Bos taurus HERC4 Probable E3 ubiquitin-protein ligase HERC4 [A0A3Q1LS42]

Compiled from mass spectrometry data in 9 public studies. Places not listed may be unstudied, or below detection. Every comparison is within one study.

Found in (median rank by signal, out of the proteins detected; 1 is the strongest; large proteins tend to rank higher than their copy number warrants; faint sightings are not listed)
arcuate nucleus; #1300 of 4300 (1 study)
granulosa cells; #1700 of 4100 (1 study)
submandibular gland; #1500 of 3100 (1 study)
kidney; #2000 of 5200 (1 study)
sperm; #1600 of 2500 (1 study)
rumen epithelium; #1900 of 3000 (1 study)
myoblasts; #2400 of 4800 (1 study)
anterior pituitary; #2600 of 3800 (1 study)

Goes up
conventional differentiation medium vs undifferentiated myoblasts in myoblast medium, in primary bovine myoblast lines derived from skeletal muscle and expanded in culture: 1.4-fold (n=2)

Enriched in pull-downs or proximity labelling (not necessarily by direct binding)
anti-alpha4s pull-down vs OX8 control antibody pull-down, in immunoprecipitates from bovine testis: 6.7-fold (n=4)